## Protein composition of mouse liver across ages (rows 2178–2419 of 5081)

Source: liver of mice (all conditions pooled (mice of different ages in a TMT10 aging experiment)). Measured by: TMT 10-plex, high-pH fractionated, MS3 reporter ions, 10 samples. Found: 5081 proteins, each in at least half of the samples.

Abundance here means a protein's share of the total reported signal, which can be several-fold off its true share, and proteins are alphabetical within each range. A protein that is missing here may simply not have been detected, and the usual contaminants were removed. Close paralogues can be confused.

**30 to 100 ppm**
Abcd2 – ATP-binding cassette sub-family D member 2 [Q61285]
Aimp2 – Aminoacyl tRNA synthase complex-interacting multifunctional protein 2 [Q8R010]
Ap3m1 – AP-3 complex subunit mu-1 [Q9JKC8]
Arl8a – ADP-ribosylation factor-like protein 8A [Q8VEH3]
Atp6v0a2 – V-type proton ATPase 116 kDa subunit a 2 [P15920]
Atxn2l – Ataxin-2-like protein [Q7TQH0]
Bclaf1 – Bcl-2-associated transcription factor 1 [Q8K019]
Bsdc1 – BSD domain-containing protein 1 [Q80Y55]
Bub3 – Mitotic checkpoint protein BUB3 [Q9WVA3]
Ca8 – Carbonic anhydrase-related protein [P28651]
Ccdc124 – Coiled-coil domain-containing protein 124 [Q9D8X2]
Ccdc25 – Coiled-coil domain-containing protein 25 [Q78PG9]
Ccdc51 – Mitochondrial potassium channel [Q3URS9]
Cept1 – Choline/ethanolaminephosphotransferase 1 [Q8BGS7]
Chil3 – Chitinase-like protein 3 [O35744]
Chmp5 – Charged multivesicular body protein 5 [Q9D7S9]
Cideb – Lipid transferase CIDEB [O70303]
Cmpk2 – UMP-CMP kinase 2, mitochondrial [Q3U5Q7]
Cnot1 – CCR4-NOT transcription complex subunit 1 [Q6ZQ08]
Cops6 – COP9 signalosome complex subunit 6 [O88545]
Coq6 – Ubiquinone biosynthesis monooxygenase COQ6, mitochondrial [Q8R1S0]
Cpne1 – Copine-1 [Q8C166]
Csrp3 – Cysteine and glycine-rich protein 3 [P50462]
Cstf2/Cstf2t – Cleavage stimulation factor subunit 2 [Q8BIQ5]
Cul2 – Cullin-2 [Q9D4H8]
Cyrib – CYFIP-related Rac1 interactor B [Q921M7]
Dab2 – Disabled homolog 2 [P98078]
Dnajb12 – DnaJ homolog subfamily B member 12 [Q9QYI4]
Dnajc7 – DnaJ homolog subfamily C member 7 [Q9QYI3]
Eif2b4 – Translation initiation factor eIF2B subunit delta [Q61749]
Eif2b5 – Translation initiation factor eIF2B subunit epsilon [Q8CHW4]
Eif2d – Eukaryotic translation initiation factor 2D [Q61211]
Eloc – Elongin-C [P83940]
Elovl2 – Very long chain fatty acid elongase 2 [Q9JLJ4]
Emc2 – ER membrane protein complex subunit 2 [Q9CRD2]
Enpp1 – Ectonucleotide pyrophosphatase/phosphodiesterase family member 1 [P06802]
Erc2 – ERC protein 2 [Q6PH08]
Ergic1 – Endoplasmic reticulum-Golgi intermediate compartment protein 1 [Q9DC16]
Faf1 – FAS-associated factor 1 [P54731]
Fars2 – Phenylalanine--tRNA ligase, mitochondrial [Q99M01]
Fbxo22 – F-box only protein 22 [Q78JE5]
Fhip2a – FHF complex subunit HOOK interacting protein 2A [Q8CDM8]
Galk2 – N-acetylgalactosamine kinase [Q68FH4]
Gbp2 – Guanylate-binding protein 2 [Q9Z0E6]
Gnas – Guanine nucleotide-binding protein G(s) subunit alpha isoforms XLas [Q6R0H7]
Gnb2 – Guanine nucleotide-binding protein G(I)/G(S)/G(T) subunit beta-2 [P62880]
Golph3 – Golgi phosphoprotein 3 [Q9CRA5]
Gpcpd1 – Glycerophosphocholine phosphodiesterase GPCPD1 [Q8C0L9]
Htatsf1 – 17S U2 SnRNP complex component HTATSF1 [Q8BGC0]
Ier3ip1 – Immediate early response 3-interacting protein 1 [Q9CR20]
Itih3 – Inter-alpha-trypsin inhibitor heavy chain H3 [Q61704]
Itpa – Inosine triphosphate pyrophosphatase [Q9D892]
Itpr1 – Inositol 1,4,5-trisphosphate-gated calcium channel ITPR1 [P11881]
Itsn1 – Intersectin-1 [Q9Z0R4]
Kif1b/Kif1c – Kinesin-like protein KIF1B [Q60575]
Kpna3 – Importin subunit alpha-4 [O35344]
Kpna4/Kpna3 – Importin subunit alpha-3 [O35343]
Lancl2 – LanC-like protein 2 [Q9JJK2]
Larp4b – La-related protein 4B [Q6A0A2]
Lgals3 – Galectin-3 [P16110]
Lsm2 – U6 snRNA-associated Sm-like protein LSm2 [O35900]
Lsm7 – U6 snRNA-associated Sm-like protein LSm7 [Q9CQQ8]
Lsm8 – U6 snRNA-associated Sm-like protein LSm8 [Q6ZWM4]
Luc7l3 – Luc7-like protein 3 [Q5SUF2]
Metap1 – Methionine aminopeptidase 1 [Q8BP48]
Mob1b – MOB kinase activator 1B [Q8BPB0]
Mprip – Myosin phosphatase Rho-interacting protein [P97434]
Mrpl15 – Large ribosomal subunit protein uL15m [Q9CPR5]
Mrpl19 – Large ribosomal subunit protein bL19m [Q9D338]
Mrpl4 – Large ribosomal subunit protein uL4m [Q9DCU6]
Mrpl40 – Large ribosomal subunit protein mL40 [Q9Z2Q5]
Mrpl53 – Large ribosomal subunit protein mL53 [Q9D1H8]
Mrps11 – Small ribosomal subunit protein uS11m [Q9DCA2]
Mrps30 – Large ribosomal subunit protein mL65 [Q9D0G0]
Mrrf – Ribosome-recycling factor, mitochondrial [Q9D6S7]
Msr1 – Macrophage scavenger receptor types I and II [P30204]
Mta2 – Metastasis-associated protein MTA2 [Q9R190]
Mthfs – 5-formyltetrahydrofolate cyclo-ligase [Q9D110]
Mtif2 – Translation initiation factor IF-2, mitochondrial [Q91YJ5]
Mtor – Serine/threonine-protein kinase mTOR [Q9JLN9]
Mtrex – Exosome RNA helicase MTR4 [Q9CZU3]
Mtss1 – Protein MTSS 1 [Q8R1S4]
Mycbp – c-Myc-binding protein [Q9EQS3]
Ndufa11 – NADH dehydrogenase [ubiquinone] 1 alpha subcomplex subunit 11 [Q9D8B4]
Ndufb1 – NADH dehydrogenase [ubiquinone] 1 beta subcomplex subunit 1 [P0DN34]
Nipsnap2 – Protein NipSnap homolog 2 [O55126]
Nme3 – Nucleoside diphosphate kinase 3 [Q9WV85]
Nptn – Neuroplastin [P97300]
Nucb2 – Nucleobindin-2 [P81117]
Nup62 – Nuclear pore glycoprotein p62 [Q63850]
Oxr1 – Oxidation resistance protein 1 [Q4KMM3]
Pabpn1 – Polyadenylate-binding protein 2 [Q8CCS6]
Parp14 – Protein mono-ADP-ribosyltransferase PARP14 [Q2EMV9]
Pcmtd1 – Protein-L-isoaspartate O-methyltransferase domain-containing protein 1 [P59913]
Pcnp – PEST proteolytic signal-containing nuclear protein [Q6P8I4]
Pdcd6 – Programmed cell death protein 6 [P12815]
Pfdn5 – Prefoldin subunit 5 [Q9WU28]
Pgam2 – Phosphoglycerate mutase 2 [O70250]
Phkg2 – Phosphorylase b kinase gamma catalytic chain, liver/testis isoform [Q9DB30]
Ppp2r2a – Serine/threonine-protein phosphatase 2A 55 kDa regulatory subunit B alpha isoform [Q6P1F6]
Prelp – Prolargin [Q9JK53]
Prpf40a – Pre-mRNA-processing factor 40 homolog A [Q9R1C7]
Prune1 – Exopolyphosphatase PRUNE1 [Q8BIW1]
Q9CQ01
Rab21 – Ras-related protein Rab-21 [P35282]
Raf1/Araf – RAF proto-oncogene serine/threonine-protein kinase [Q99N57]
Rai14 – Ankycorbin [Q9EP71]
Ralb/Rala – Ras-related protein Ral-B [Q9JIW9]
Rcn2 – Reticulocalbin-2 [Q8BP92]
Rmnd1 – Required for meiotic nuclear division protein 1 homolog [Q8CI78]
Rock1/Rock2 – Rho-associated protein kinase 1 [P70335]
Rpl22l1 – Ribosomal protein eL22-like 1 [Q9D7S7]
Rufy3 – Protein RUFY3 [Q9D394]
Safb2 – Scaffold attachment factor B2 [Q80YR5]
Scarb1 – Scavenger receptor class B member 1 [Q61009]
Scrib – Protein scribble homolog [Q80U72]
Sdsl – Serine dehydratase-like [Q8R238]
Sec61g – Protein transport protein Sec61 subunit gamma [P60060]
Sgk2 – Serine/threonine-protein kinase Sgk2 [Q9QZS5]
Slk – STE20-like serine/threonine-protein kinase [O54988]
Sltm – SAFB-like transcription modulator [Q8CH25]
Son – Protein SON [Q9QX47]
Sorbs3 – Vinexin [Q9R1Z8]
Srp9 – Signal recognition particle 9 kDa protein [P49962]
Srsf3 – Serine/arginine-rich splicing factor 3 [P84104]
Srsf7/Srsf3 – Serine/arginine-rich splicing factor 7 [Q8BL97]
Stxbp3 – Syntaxin-binding protein 3 [Q60770]
Taok3 – Serine/threonine-protein kinase TAO3 [Q8BYC6]
Tcea1 – Transcription elongation factor A protein 1 [P10711]
Thumpd1 – THUMP domain-containing protein 1 [Q99J36]
Tm9sf2 – Transmembrane 9 superfamily member 2 [P58021]
Tmx3 – Protein disulfide-isomerase TMX3 [Q8BXZ1]
Trappc3 – Trafficking protein particle complex subunit 3 [O55013]
Tsg101 – Tumor susceptibility gene 101 protein [Q61187]
Tsnax – Translin-associated protein X [Q9QZE7]
Ublcp1 – Ubiquitin-like domain-containing CTD phosphatase 1 [Q8BGR9]
Ufd1 – Ubiquitin recognition factor in ER-associated degradation protein 1 [P70362]
Vamp8 – Vesicle-associated membrane protein 8 [O70404]
Vps36 – Vacuolar protein-sorting-associated protein 36 [Q91XD6]
Xpnpep3 – Xaa-Pro aminopeptidase 3 [B7ZMP1]

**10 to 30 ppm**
Abcb10 – ATP-binding cassette sub-family B member 10, mitochondrial [Q9JI39]
Ablim1 – Actin-binding LIM protein 1 [Q8K4G5]
Acsl4 – Long-chain-fatty-acid--CoA ligase 4 [Q9QUJ7]
Akap9 – A-kinase anchor protein 9 [Q70FJ1]
Anp32e – Acidic leucine-rich nuclear phosphoprotein 32 family member E [P97822]
Arglu1 – Arginine and glutamate-rich protein 1 [Q3UL36]
Ascc3 – Activating signal cointegrator 1 complex subunit 3 [E9PZJ8]
Atp6v0a1 – V-type proton ATPase 116 kDa subunit a 1 [Q9Z1G4]
Baiap2l1 – BAR/IMD domain-containing adapter protein 2-like 1 [Q9DBJ3]
Bcs1l – Mitochondrial chaperone BCS1 [Q9CZP5]
Bid – BH3-interacting domain death agonist [P70444]
Bri3bp – BRI3-binding protein [Q8BXV2]
Cavin1 – Caveolae-associated protein 1 [O54724]
Cd302 – CD302 antigen [Q9DCG2]
Chmp1a – Charged multivesicular body protein 1a [Q921W0]
Chmp2a – Charged multivesicular body protein 2a [Q9DB34]
Cnn2/Cnn3 – Calponin-2 [Q08093]
Cnp – 2',3'-cyclic-nucleotide 3'-phosphodiesterase [P16330]
Copz2 – Coatomer subunit zeta-2 [Q9JHH9]
Cul4b – Cullin-4B [A2A432]
Ddx39a – ATP-dependent RNA helicase DDX39A [Q8VDW0]
Dhrs11 – Dehydrogenase/reductase SDR family member 11 [Q3U0B3]
Dhrs3 – Short-chain dehydrogenase/reductase 3 [O88876]
Dnajb1 – DnaJ homolog subfamily B member 1 [Q9QYJ3]
Edc4 – Enhancer of mRNA-decapping protein 4 [Q3UJB9]
Eif4e – Eukaryotic translation initiation factor 4E [P63073]
Epb41l5 – Band 4.1-like protein 5 [Q8BGS1]
Exosc7 – Exosome complex exonuclease RRP42 [Q9D0M0]
Fam107b – Protein FAM107B [Q3TGF2]
Fam114a1 – Protein Noxp20 [Q9D281]
Fam234a – Protein FAM234A [Q8C0Z1]
Fcho2 – F-BAR domain only protein 2 [Q3UQN2]
Fscn1 – Fascin [Q61553]
Galt – Galactose-1-phosphate uridylyltransferase [Q03249]
Gcc2 – GRIP and coiled-coil domain-containing protein 2 [Q8CHG3]
Ghitm – Growth hormone-inducible transmembrane protein [Q91VC9]
Golga2 – Golgin subfamily A member 2 [Q921M4]
Golim4 – Golgi integral membrane protein 4 [Q8BXA1]
Grn – Progranulin [P28798]
Gtf2e1 – General transcription factor IIE subunit 1 [Q9D0D5]
Hectd1 – E3 ubiquitin-protein ligase HECTD1 [Q69ZR2]
Hmgb3 – High mobility group protein B3 [O54879]
Hmox1 – Heme oxygenase 1 [P14901]
Itga5 – Integrin alpha-5 [P11688]
Kif21a – Kinesin-like protein KIF21A [Q9QXL2]
Lipt1 – Lipoyl amidotransferase LIPT1, mitochondrial [Q8VCM4]
Map2k2 – Dual specificity mitogen-activated protein kinase kinase 2 [Q63932]
Mapk14 – Mitogen-activated protein kinase 14 [P47811]
Mrpl24 – Large ribosomal subunit protein uL24m [Q9CQ06]
Mrpl49 – Large ribosomal subunit protein mL49 [Q9CQ40]
Mrps17 – Small ribosomal subunit protein uS17m [Q9CQE3]
Mrps7 – Small ribosomal subunit protein uS7m [Q80X85]
Msmo1 – Methylsterol monooxygenase 1 [Q9CRA4]
Nadsyn1 – Glutamine-dependent NAD(+) synthetase [Q711T7]
Napg – Gamma-soluble NSF attachment protein [Q9CWZ7]
Ncald/Hpcal1 – Neurocalcin-delta [Q91X97]
Ndufaf3 – NADH dehydrogenase [ubiquinone] 1 alpha subcomplex assembly factor 3 [Q9JKL4]
Ndufaf4 – NADH dehydrogenase [ubiquinone] 1 alpha subcomplex assembly factor 4 [Q9D1H6]
Ngly1 – Peptide-N(4)-(N-acetyl-beta-glucosaminyl)asparagine amidase [Q9JI78]
Nif3l1 – NIF3-like protein 1 [Q9EQ80]
Nlrx1 – NLR family member X1 [Q3TL44]
Nup98 – Nuclear pore complex protein Nup98-Nup96 [Q6PFD9]
Pdk1 – [Pyruvate dehydrogenase (acetyl-transferring)] kinase isozyme 1, mitochondrial [Q8BFP9]
Pgap1 – GPI inositol-deacylase [Q3UUQ7]
Phka1 – Phosphorylase b kinase regulatory subunit alpha, skeletal muscle isoform [P18826]
Pik3r4 – Phosphoinositide 3-kinase regulatory subunit 4 [Q8VD65]
Pla2g15 – Lysosomal phospholipase A and acyltransferase [Q8VEB4]
Ppp2r2d/Ppp2r2a – Serine/threonine-protein phosphatase 2A 55 kDa regulatory subunit B delta isoform [Q925E7]
Ppp3ca/Ppp3cb – Protein phosphatase 3 catalytic subunit alpha [P63328]
Ppp5c – Serine/threonine-protein phosphatase 5 [Q60676]
Prkaa1/Prkaa2 – 5'-AMP-activated protein kinase catalytic subunit alpha-1 [Q5EG47]
Prpsap2 – Phosphoribosyl pyrophosphate synthase-associated protein 2 [Q8R574]
Pym1 – Partner of Y14 and mago [Q8CHP5]
Rabggtb – Geranylgeranyl transferase type-2 subunit beta [P53612]
Rhog – Rho-related GTP-binding protein RhoG [P84096]
Ripk1 – Receptor-interacting serine/threonine-protein kinase 1 [Q60855]
Rnf2 – E3 ubiquitin-protein ligase RING2 [Q9CQJ4]
Sart1 – U4/U6.U5 tri-snRNP-associated protein 1 [Q9Z315]
Scamp1 – Secretory carrier-associated membrane protein 1 [Q8K021]
Scamp3 – Secretory carrier-associated membrane protein 3 [O35609]
Sdf4 – 45 kDa calcium-binding protein [Q61112]
Septin10 – Septin-10 [Q8C650]
Sfxn3 – Sideroflexin-3 [Q91V61]
Sirt3 – NAD-dependent protein deacetylase sirtuin-3 [Q8R104]
Slc35a3 – UDP-N-acetylglucosamine transporter [Q8R1T4]
Slc39a7 – Zinc transporter SLC39A7 [Q31125]
Smap2 – Stromal membrane-associated protein 2 [Q7TN29]
Sorbs1 – Sorbin and SH3 domain-containing protein 1 [Q62417]
Stom – Stomatin [P54116]
Sult1c2 – Sulfotransferase 1C2 [Q9D939]
Svil – Supervillin [Q8K4L3]
Tap2 – Antigen peptide transporter 2 [P36371]
Timm17b – Mitochondrial import inner membrane translocase subunit Tim17-B [Q9Z0V7]
Tor1a – Torsin-1A [Q9ER39]
Tstd3 – Thiosulfate sulfurtransferase/rhodanese-like domain-containing protein 3 [Q9D0B5]
Ube3a – Ubiquitin-protein ligase E3A [O08759]
Ubxn4 – UBX domain-containing protein 4 [Q8VCH8]
Ufsp2 – Ufm1-specific protease 2 [Q99K23]
Usp19 – Ubiquitin carboxyl-terminal hydrolase 19 [Q3UJD6]
Usp24 – Ubiquitin carboxyl-terminal hydrolase 24 [B1AY13]
Vps26b – Vacuolar protein sorting-associated protein 26B [Q8C0E2]
Zfyve16 – Zinc finger FYVE domain-containing protein 16 [Q80U44]